## THUMPD3 THUMP domain containing 3, Equus caballus

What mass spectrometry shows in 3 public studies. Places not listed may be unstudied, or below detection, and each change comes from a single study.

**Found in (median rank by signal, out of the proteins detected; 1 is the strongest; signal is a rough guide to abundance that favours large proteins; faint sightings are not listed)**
- articular cartilage — rank 1800 of 3000 (1 study)
- left atrium — rank 1600 of 2500 (1 study)
- superficial digital flexor tendon — rank 2400 of 4600 (1 study)
- deep digital flexor tendon — rank 2300 of 3900 (1 study)
- common digital extensor tendon — rank 2400 of 3800 (1 study)